Ribonuclease P protein subunit p20 (POP7), Homo sapiens

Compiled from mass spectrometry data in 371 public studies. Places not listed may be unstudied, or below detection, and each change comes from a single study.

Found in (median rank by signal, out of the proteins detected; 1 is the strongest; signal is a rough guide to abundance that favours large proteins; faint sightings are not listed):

IMR-90 cells  rank 1400 of 7500 (1 study)
skin fibroblasts  rank 1900 of 7300 (2 studies, 1700 to 2000)
KM12 cells  rank 1800 of 6700 (1 study)
OE33 cells  rank 1700 of 5500 (1 study)
cancer cell lines  rank 2100 of 7300 (1 study)
colon cancer cells  rank 2000 of 6100 (1 study)
SNU-387 cells  rank 2000 of 6300 (2 studies, 650 to 3400)
SK-N-BE(2)-C cells  rank 1800 of 4700 (1 study)
prostate cancer cells  rank 2700 of 9600 (1 study)
MelJuSo cells  rank 2200 of 6700 (1 study)
H441 cells  rank 2400 of 7700 (2 studies, 2100 to 2700)
T-REx-293 cells  rank 2600 of 8900 (1 study)
H1299 cells  rank 2500 of 7300 (3 studies, 1700 to 4200)
DLD-1 cells  rank 2900 of 8900 (3 studies, 1700 to 3700)
AMO-1 cells  rank 2200 of 5300 (1 study)
HPAC cells  rank 2400 of 6100 (1 study)
MV4-11 cells  rank 2600 of 6900 (2 studies, 2500 to 2700)
trophectoderm-like cells  rank 2900 of 8600 (1 study)
OECM-1 cells  rank 2600 of 6700 (1 study)
PSN1 cells  rank 3000 of 8900 (1 study)
cardiac organoids  rank 2600 of 6600 (1 study)
BxPC-3 cells  rank 1900 of 3400 (2 studies)
DU145 cells  rank 2600 of 6200 (2 studies, 2400 to 2800)
RPMI-8226 cells  rank 2700 of 6200 (2 studies, 2500 to 2800)
OCI cells  rank 1800 of 2900 (1 study)
Flp-In 293 cells  rank 3000 of 7700 (1 study)
KM12L4a cells  rank 2600 of 5600 (1 study)
Kasumi-1 cells  rank 2300 of 4500 (1 study)
mobilized peripheral blood CD34+ cells  rank 3100 of 8300 (1 study)
pancreatic cancer cells  rank 2900 of 7000 (2 studies, 2200 to 3600)
pluripotent stem cells  rank 2600 of 5600 (1 study)
QBI-293 cells  rank 2900 of 7000 (1 study)
BT-474 cells  rank 2800 of 6100 (3 studies, 2000 to 3600)
MD55A3 cells  rank 3100 of 7700 (1 study)
iPSC-derived macrophages  rank 3400 of 9100 (1 study)
Panc-1 cells  rank 3000 of 6800 (4 studies, 2100 to 3600)
bone marrow plasma cells  rank 2300 of 3900 (1 study)
lung adenocarcinoma cells  rank 3000 of 7100 (2 studies, 2300 to 3800)
iPSC-derived neurons  rank 3300 of 8200 (2 studies, 1500 to 5000)
Merkel cell carcinoma xenograft tumor (Homo sapiens with Mus musculus)  rank 3700 of 11000 (1 study)
hepatic progenitor cells  rank 2100 of 3400 (1 study)
brain microvascular endothelial cells  rank 2900 of 6500 (2 studies, 2400 to 3500)
MCF7 cells  rank 3000 of 6800 (14 studies, middle half 2500 to 3800)
AGS cells  rank 2700 of 5300 (3 studies, 2600 to 4400)
HEK293T cells  rank 3000 of 6400 (21 studies, middle half 2400 to 3700)
HK-2 cells  rank 2500 of 4600 (2 studies, 2400 to 2600)
HAP1 cells  rank 3200 of 7200 (7 studies, 1500 to 4700)
MFM223 and MDA-MB-231 cells  rank 3100 of 6900 (1 study)
neurons  rank 2800 of 5800 (1 study)
leukemic stem/progenitor cells  rank 3300 of 7800 (1 study)
SaOS-2 cells  rank 2800 of 5400 (2 studies, 1100 to 4500)
Ewing sarcoma cells  rank 3300 of 7300 (1 study)
HEK293 cells  rank 3200 of 7100 (25 studies, middle half 2400 to 4000)
cultured cancer cells  rank 3500 of 8300 (1 study)
A549 cells (Homo sapiens with Influenza A virus)  rank 3600 of 8600 (1 study)
SU.86.86 cells  rank 3500 of 7900 (1 study)
RKO cells  rank 3100 of 6300 (4 studies, 2800 to 3500)
293T cells (Homo sapiens with Severe acute respiratory syndrome coronavirus 2)  rank 3400 of 7600 (1 study)
breast tumor  rank 2700 of 4900 (3 studies, 2600 to 4500)
pancreas  rank 3100 of 6200 (1 study)
double-positive cells  rank 3000 of 5800 (1 study)
T47D cells  rank 2900 of 5300 (2 studies, 2600 to 3200)
HT-29 cells  rank 3800 of 9100 (3 studies, 3000 to 5100)
OV81.2 cells  rank 3400 of 7200 (1 study)
lymphoma cell lines  rank 3800 of 9100 (1 study)
LS180 cells  rank 4200 of 11000 (1 study)
22Rv1 cells  rank 3200 of 6300 (4 studies, 930 to 5000)
MM.1S cells  rank 3300 of 6900 (2 studies, 3100 to 3600)
K562 cells  rank 3500 of 7500 (5 studies, 3000 to 4600)
low-grade serous ovarian carcinoma cell lines  rank 3000 of 5500 (1 study)
A549 cells  rank 3400 of 7200 (15 studies, middle half 2800 to 4300)
Huh7 xenograft tumor (Homo sapiens with Mus musculus)  rank 2700 of 4400 (1 study)
neuroblastoma cells  rank 2500 of 3800 (1 study)
KMS-34 cells  rank 2800 of 4700 (1 study)
LNCaP AI cells  rank 3300 of 6700 (1 study)
293T cells  rank 3500 of 7600 (1 study)
microglia  rank 3500 of 7200 (1 study)
MIA PaCa-2 cells  rank 3200 of 6000 (4 studies, 2500 to 4100)
COR-L24 cells  rank 3800 of 8500 (1 study)
skin organoid epidermis  rank 3500 of 7100 (1 study)
neural stem cells  rank 3800 of 8400 (2 studies, 3700 to 3900)
2-cell embryo  rank 3200 of 6100 (1 study)
SK-MEL-28 cells  rank 4300 of 11000 (1 study)
THP-1 macrophages  rank 3100 of 5500 (1 study)
diffuse intrinsic pontine glioma cells  rank 2600 of 3800 (1 study)
dermal fibroblasts  rank 3200 of 5800 (4 studies, 2300 to 4000)
Huh7 cells (Homo sapiens with Severe acute respiratory syndrome coronavirus 2)  rank 3600 of 7600 (1 study)
ChiPS4 cells  rank 2600 of 3900 (1 study)
A549-ACE2 cells  rank 3000 of 5100 (1 study)
KYSE-270 cells  rank 3800 of 8300 (1 study)
mesenchymal stem cells  rank 3600 of 7200 (2 studies, 1900 to 5200)
SK-MEL-239 cells  rank 2900 of 4700 (1 study)
MEG-01 cells  rank 3600 of 7300 (2 studies, 3000 to 4200)
Jurkat cells  rank 3600 of 7100 (8 studies, middle half 2700 to 4800)
valve interstitial cells  rank 3700 of 7600 (1 study)
LNCaP cells  rank 3500 of 6600 (3 studies, 2600 to 4600)
colon organoids  rank 3700 of 7500 (1 study)
monocyte-derived macrophages  rank 3400 of 6300 (2 studies, 2300 to 4500)
H460 cells  rank 3500 of 6500 (1 study)
NT2-D1 cells  rank 3000 of 4800 (1 study)
HEL cells  rank 3200 of 5500 (1 study)
A549-ACE2 cells (Homo sapiens with Severe acute respiratory syndrome coronavirus 2)  rank 3100 of 5200 (1 study)
BT40 cells  rank 3000 of 4600 (1 study)
HMy2.C1R cells  rank 3900 of 7700 (1 study)
lentoid bodies  rank 4100 of 8700 (1 study)
MDA-MB-231 cells  rank 3200 of 5400 (4 studies, 2600 to 4300)
ERα-CALUX cells  rank 3000 of 4700 (1 study)
N/TERT-1 keratinocytes  rank 3700 of 6900 (1 study)
colorectal cancer organoids  rank 3600 of 6400 (1 study)
Caco-2 cells  rank 3700 of 6800 (3 studies, 2200 to 4900)
embryoid bodies  rank 3800 of 7200 (1 study)
induced pluripotent stem cells  rank 4000 of 7900 (10 studies, middle half 2900 to 4400)
melanoma cells  rank 3500 of 6100 (2 studies, 3100 to 4000)
OV231 cells  rank 3900 of 7200 (1 study)
neural progenitor cells  rank 3900 of 7300 (3 studies, 3900 to 5000)
Huh7 cells  rank 3900 of 7400 (8 studies, middle half 3500 to 4500)
HUVEC  rank 4200 of 8500 (3 studies, 4200 to 5000)
HEK293 Flp-In cells  rank 4200 of 8400 (1 study)
Ramos cells  rank 3700 of 6700 (2 studies, 3500 to 4000)
SW620 cells  rank 3900 of 7200 (2 studies, 3300 to 4500)
WM239A cells  rank 3900 of 7200 (1 study)
LP-1 cells  rank 4100 of 8100 (1 study)
SW480 cells  rank 4200 of 8500 (3 studies, 4100 to 4700)
stem cell-derived cerebral organoids  rank 3400 of 5600 (1 study)
HPAF-II cells  rank 3200 of 4900 (1 study)
U-87 MG cells  rank 4100 of 7900 (2 studies, 3500 to 4700)
cholangiocytes  rank 4000 of 7500 (1 study)
A375 cells  rank 4000 of 7400 (6 studies, 3100 to 4400)
umbilical vein endothelial cells  rank 3700 of 6200 (2 studies, 3300 to 4000)
HaCaT cells  rank 4400 of 9000 (2 studies, 4000 to 4800)
A2780 cells  rank 4100 of 7600 (2 studies, 3600 to 4500)
U937 cells  rank 3800 of 6400 (1 study)
liver  rank 3600 of 6100 (3 studies, 2700 to 4900)
Caco-2 cells (Homo sapiens with Severe acute respiratory syndrome coronavirus 2)  rank 3400 of 5200 (3 studies, 2900 to 4900)
1BR3-hTERT cells  rank 4000 of 7400 (1 study)
HMC3 cells  rank 4200 of 8100 (2 studies, 3800 to 4700)
H9 embryonic stem cells  rank 3200 of 4600 (1 study)
enteroids  rank 3700 of 6300 (1 study)
liver metastasis  rank 4000 of 7000 (1 study)
glioma stem cells  rank 4400 of 8500 (2 studies, 4000 to 4700)
HCT116 cells  rank 3900 of 6700 (12 studies, middle half 3500 to 4200)
iPSC-derived dopaminergic neurons  rank 4400 of 8800 (1 study)
embryonic stem cells  rank 4600 of 9300 (2 studies, 4100 to 5100)
VL-17A cells  rank 3700 of 6100 (1 study)
A431 cells  rank 4200 of 7900 (3 studies, 2000 to 4700)
OPM-2 cells  rank 4300 of 8100 (1 study)
PEO1 cells  rank 3800 of 6300 (1 study)
EBC-1 cells  rank 4000 of 7100 (1 study)
endothelial colony forming cells  rank 4400 of 8300 (1 study)
keratinocytes  rank 3400 of 4900 (1 study)
U2OS cells  rank 4200 of 7600 (5 studies, 3200 to 5300)
BLM cells  rank 4200 of 7700 (1 study)
A549 cells (Homo sapiens with Human adenovirus C serotype 5)  rank 3600 of 5600 (1 study)
SH-SY5Y cells  rank 4100 of 7100 (8 studies, middle half 3300 to 4700)
jejunal enteroids  rank 4000 of 6700 (1 study)
liver sinusoidal endothelial cells  rank 4000 of 6800 (1 study)
breast  rank 3700 of 5900 (1 study)
HepG2 cells  rank 4300 of 7700 (13 studies, middle half 3600 to 4800)
kidney endothelial cells  rank 4500 of 8500 (1 study)
aortic endothelial cells  rank 4500 of 8600 (1 study)
NCI-H2030 cells  rank 3900 of 6500 (2 studies, 3400 to 4500)
EGI-1 cells  rank 3700 of 5800 (1 study)
pericytes (Homo sapiens with Human immunodeficiency virus 1 with Severe acute respiratory syndrome coronavirus 2)  rank 4000 of 6500 (1 study)
intestinal organoid monolayers (Homo sapiens with microbial community)  rank 3900 of 6300 (1 study)
MOLT-4 cells  rank 3700 of 5600 (2 studies, 3200 to 4200)
MDA-MB-468 cells  rank 4600 of 8800 (2 studies, 4100 to 5100)
brain endothelial cells  rank 4600 of 8500 (1 study)
cardiac endothelial cells  rank 4500 of 8400 (1 study)
prostate cancer organoids  rank 4200 of 7100 (1 study)
lung endothelial cells  rank 4600 of 8500 (1 study)
pericytes (Homo sapiens with Severe acute respiratory syndrome coronavirus 2)  rank 4000 of 6500 (1 study)
cultured adipocytes  rank 3900 of 6000 (1 study)
choroid plexus organoids  rank 4000 of 6300 (1 study)
CD34+ hematopoietic stem/progenitor cells  rank 4200 of 7000 (1 study)
iPSC-derived astrocytes  rank 4200 of 6900 (2 studies, 4100 to 4400)
pericytes  rank 4100 of 6500 (1 study)
SW1463 cells  rank 4700 of 8600 (1 study)
OVCAR-3 cells  rank 4800 of 8700 (2 studies, 4200 to 5400)
U1 cells (Homo sapiens with Human immunodeficiency virus 1)  rank 4100 of 6400 (1 study)
iPSC-derived cardiomyocytes  rank 4100 of 6500 (3 studies, 1700 to 4300)
AC16 cells  rank 4100 of 6500 (2 studies, 3800 to 4400)
peripheral blood mononuclear cells  rank 4200 of 6600 (1 study)
JeKo-1 cells  rank 3900 of 5500 (1 study)
liver endothelial cells  rank 4800 of 8400 (1 study)
MCF10A cells  rank 4800 of 8400 (2 studies, 4400 to 5100)
cervical squamous cell carcinoma cells  rank 4200 of 6300 (1 study)
blastocyst  rank 4000 of 5800 (1 study)
SNU-C5 cells (Homo sapiens with Escherichia coli)  rank 5100 of 9100 (1 study)
OVCAR-8 cells  rank 4100 of 6000 (1 study)
THP-1 cells  rank 4300 of 6500 (2 studies, 4000 to 4600)
ovarian tumor  rank 5000 of 8900 (1 study)
SNU-C5 cells  rank 4800 of 8000 (1 study)
PC-3 cells  rank 4700 of 7600 (3 studies, 4600 to 4700)
Huh7 cells (Homo sapiens with MERS coronavirus)  rank 4500 of 6900 (1 study)
SK-MEL-2 cells  rank 4800 of 8000 (1 study)
HT-1080 cells  rank 4900 of 8200 (3 studies, 2200 to 5300)
A-498 cells  rank 4700 of 7400 (1 study)
Calu-3 cells (Homo sapiens with Severe acute respiratory syndrome coronavirus 2)  rank 4700 of 7400 (1 study)
NCI-H660 cells  rank 5300 of 9500 (1 study)
cerebral organoids  rank 4700 of 7300 (2 studies, 4000 to 5400)
BT-20 cells  rank 4900 of 8100 (1 study)
BE(2)-C cells  rank 4800 of 7400 (1 study)
blood outgrowth endothelial cells  rank 5100 of 8300 (1 study)
GP2d cells  rank 4700 of 6700 (1 study)
DAOY cells  rank 4800 of 7000 (1 study)
NCI-H1975 cells  rank 5100 of 7900 (1 study)
colon goblet cells  rank 4700 of 6800 (1 study)
Calu-3 cells  rank 4900 of 7400 (1 study)
foreskin fibroblasts  rank 4900 of 7200 (1 study)
GSC456 glioblastoma stem cells  rank 4800 of 7000 (1 study)
gastric cancer cell lines  rank 5000 of 7500 (1 study)
MCF7 and T47D cells  rank 5100 of 7400 (1 study)
GAMG cells  rank 5100 of 7400 (1 study)
colorectal tumor  rank 6200 of 10000 (1 study)
kidney tubular epithelial cells  rank 5900 of 9200 (1 study)
lung  rank 6400 of 9800 (2 studies, 5400 to 7300)
D283 Med cells  rank 6400 of 9600 (1 study)
1321N1 cells  rank 7300 of 11000 (1 study)

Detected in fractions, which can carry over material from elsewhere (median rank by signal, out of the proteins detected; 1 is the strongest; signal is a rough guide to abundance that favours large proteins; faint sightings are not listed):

IMR-90 cells, insoluble fraction  rank 1700 of 7300 (1 study)
MDA-MB-231 cells, nucleus  rank 1400 of 4600 (1 study)

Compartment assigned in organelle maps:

nucleus  U2OS cells, NCI-H1568 cells, NCI-H1975 cells, NCI-H2009 cells, NCI-H727 cells, liver, SGBS adipocytes, SGBS preadipocytes, CFBE41o- cells
high-density nucleosol, including ribosome  HCC827 cells, NCI-H322 cells, U251 cells

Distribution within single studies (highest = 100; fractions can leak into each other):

bone cancer cell lines 100, autonomic ganglia cancer cell lines 99, stomach cancer cell lines 66, large intestine cancer cell lines 62, down to thyroid cancer cells 38
SK-MEL-3 cells 100, G-361 cells 90, RPMI-7951 cells 80, A375 cells 76, down to SK-MEL-1 cells 31
SU.86.86 cells 100, KYSE-270 cells 74, COR-L24 cells 72, TT cells 18
HEK293T cells 100, SK-N-AS cells 59, Jurkat cells 50, CAL-33 cells 44
PLC/PRF/5 cells 100, HuH-1 cells 62, HuH-6 cells 54, Hep3B cells 43, down to SNU-182 cells 28
PANC-1 cells 100, HPAC cells 93, AsPC-1 cells 13, SW1990 cells 13, down to MIA PaCa-2 cells 4
PLC/PRF/5 cells 100, HuH-1 cells 63, Huh-6 cells 54, PH5CM-LTb1 cells 51, down to SNU-182 cells 28

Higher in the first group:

triple-negative breast tumor vs matched adjacent non-tumor tissue [surgically resected breast tissue from patients with triple-negative breast cancer]: 1.9× (n=9)
STBD1 siRNA knockdown vs control siRNA [human clear cell renal cell carcinoma (ccRCC) cell line cells]: 1.5× (n=3)
heat shock vs control [crude chromatin fraction of human HEK293 cells]: 3.4× (n=3)
heat shock followed by recovery vs control [crude chromatin fraction of human HEK293 cells]: 3.4× (n=3)
AAV5 triple transfection (72 h) vs mock transfection [human FreeStyle 293-F (HEK293) suspension cells]: 4.6× (n=3)
E326K GCase overexpression vs empty vector [human Flp-In T-REx HEK293 cells inducibly expressing V5-FLAG-tagged GCase or empty vector]: 1.7× (n=2)
MG132 vs DMSO in complete medium [human HEK293T cells]: 1.6× (n=4)
MG132 vs DMSO in cysteine-free medium [human HEK293T cells]: 1.9× (n=4)
iPSC 201B7 vs parental dermal fibroblasts [human induced pluripotent stem cells 201B7 vs human dermal fibroblasts HDF1388 in culture]: 2.2× (n=3)
day 60 vs day 5 of maturation, cTnC D65A mutant [human iPSC-derived cardiomyocytes]: 1.7× (n=3)
rosiglitazone vs DMSO (8 days) [in vitro differentiated human SGBS adipocytes]: 1.5× (n=3)
TA shRNA knockdown vs wild type (10 days) [human WaGa Merkel cell carcinoma cells]: 1.7× (n=3)

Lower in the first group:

PeS-9 (4 µM, 48 h) vs DMSO vehicle [human 22Rv1 prostate cancer cells]: 1.7× (n=3)
osteogenic induction for 14 days vs growth medium (day 0), mock control cells [human ASC/TERT1 adipose-derived mesenchymal stem cells carrying an empty vector]: 1.9× (n=3)
RS-35d (20 µM, 24 h) vs DMSO vehicle [human BxPC-3 pancreatic ductal adenocarcinoma cells]: 2.3× (n=3)
embryoid body differentiation vs undifferentiated stem cells [embryoid bodies differentiated from human H9 embryonic stem cells vs human H9 embryonic stem cells]: 1.5× (n=3)
embryoid body differentiation vs undifferentiated stem cells [embryoid bodies differentiated from human HS980 embryonic stem cells vs human HS980 embryonic stem cells]: 1.3× (n=3)
orthochromatic stage vs polychromatophilic stage [FACS-sorted erythroid cells from in vitro differentiation of human CD34+ hematopoietic stem and progenitor cells]: 2.8× (n=4)
induced hepatocytes vs iPSCs, both control [induced hepatocytes differentiated from human iPSCs in culture vs human induced pluripotent stem cells]: 2× (n=5)
Ngn2-induced neurons (18 days) vs hiPSCs [human hiPSC-derived Ngn2-induced neurons vs human hiPSCs]: 7.3× (n=2)
day 14 of neuronal induction vs undifferentiated iPSCs [human iPSC-derived cells carrying doxycycline-inducible NGN2, cultured feeder-free]: 1.6× (n=3)
day 7 of neuronal differentiation vs undifferentiated iPSCs [human KOLF2.1J iPSCs differentiated into neurons in culture]: 2.5× (n=5)
day 10 of neuronal differentiation vs undifferentiated iPSCs [human KOLF2.1J iPSCs differentiated into neurons in culture]: 2.4× (n=5)
day 14 of neuronal differentiation vs undifferentiated iPSCs [human KOLF2.1J iPSCs differentiated into neurons in culture]: 2.4× (n=5)
day 21 of neuronal differentiation vs undifferentiated iPSCs [human KOLF2.1J iPSCs differentiated into neurons in culture]: 2.6× (n=5)
day 28 of neuronal differentiation vs undifferentiated iPSCs [human KOLF2.1J iPSCs differentiated into neurons in culture]: 4.8× (n=5)
day 15 of differentiation vs day 0, wild type [human LUHMES cells differentiated towards neurons in culture]: 3.2× (n=3)
5 uM brequinar (24 h) vs DMSO [human PaTu-8988T pancreatic cancer cells]: 1.3× (n=3)
PC3 prostate cancer cells vs benign RWPE-1 cells, both in MEM [human PC3 prostate cancer cells vs human RWPE-1 benign prostate epithelial cells]: 1.6× (n=3)
day 3 vs day 0 of neuronal induction, 2D culture [human ReNcell neural stem cells differentiated into neurons]: 1.7× (n=2)
day 8 vs day 0 of neuronal induction, 2D culture [human ReNcell neural stem cells differentiated into neurons]: 2.5× (n=2)
day 18 vs day 0 of neuronal induction, 2D culture [human ReNcell neural stem cells differentiated into neurons]: 2.9× (n=2)
day 3 vs day 0 of neuronal induction, 3D culture [human ReNcell neural stem cells differentiated into neurons]: 2× (n=2); this study has 2 more such comparisons
2% DMSO vs N2B27 medium without DMSO [human naive pluripotent stem cells differentiated in 2D culture toward trophectoderm]: 1.5×

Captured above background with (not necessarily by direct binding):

p62 pull-down vs IgG control, untreated cells [anti-p62 immunoprecipitates from human A549 cells vs IgG control immunoprecipitates from human A549 cells]: quantified only in p62 IP untreated (n=4)
ADAR1 p110 wild-type bait vs GFP control bait, interferon treated [tagged-bait pull-downs from human Flp-In T-REx 293 cells]: quantified only in p110 WT IFN (n=3)
ADAR1 p150 wild-type bait vs GFP control bait, interferon treated [tagged-bait pull-downs from human Flp-In T-REx 293 cells]: quantified only in p150 WT IFN (n=3)
BirA*-FLAG-HDLBP induced (doxycycline) vs uninduced, both with biotin [streptavidin pull-downs of biotinylated proteins from human HEK293 Flp-In T-REx cells carrying BirA*-FLAG-HDLBP]: quantified only in HDLBP BioID (n=2)
StcE E447D pull-down vs unenriched lysate [StcE E447D mucin pull-downs from human SK-BR-3 breast cancer cell lysate vs human SK-BR-3 breast cancer cell lysate]: 15× (n=3)

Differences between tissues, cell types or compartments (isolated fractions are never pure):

foreskin fibroblasts vs H9 embryonic stem cells [Homo sapiens]: 1.6× lower (n=3)
foreskin fibroblasts vs HS980 embryonic stem cells [Homo sapiens]: 1.6× lower (n=3)
nuclear vs cytoplasmic fraction, mock-infected [Homo sapiens foreskin fibroblasts]: 3.3× higher (n=3)
nuclear fraction vs cytoplasmic fraction [Homo sapiens HEK293F cells]: 2.2× higher (n=4)

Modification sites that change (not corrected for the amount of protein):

K54 acetylation (O75817): HDAC3 knockout with catalytically inactive HDAC3 vs wild type [human HAP1 cells]: 1.3× higher (n=3)